Il12b, Interleukin-12 subunit beta, Mus musculus

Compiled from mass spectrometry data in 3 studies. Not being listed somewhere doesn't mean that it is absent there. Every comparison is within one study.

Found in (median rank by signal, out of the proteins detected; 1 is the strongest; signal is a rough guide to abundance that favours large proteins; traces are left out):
* kidney tubules	#4500 of 6600 (1 study)
* lung	#5100 of 7900 (1 study)

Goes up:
* 4 weeks vs 1 week of age [kidney of C57BL/6J mice]: 1.7x (n=10)